**ASCC1, Activating signal cointegrator 1 complex subunit 1 in Gallus gallus [A0A1D5PKQ5]**

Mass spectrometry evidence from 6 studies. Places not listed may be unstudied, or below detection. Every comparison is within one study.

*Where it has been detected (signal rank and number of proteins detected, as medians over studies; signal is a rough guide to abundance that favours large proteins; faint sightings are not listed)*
  brain — rank 2800 of 6300 (1 study)
  chondrogenic micromass culture — rank 2800 of 5900 (1 study)
  DT40 cells — rank 2600 of 5100 (2 studies, 2500 to 2800)
  liver — rank 3500 of 5300 (1 study)
  bursa of Fabricius (Gallus gallus with Reticuloendotheliosis virus) — rank 3800 of 5600 (1 study)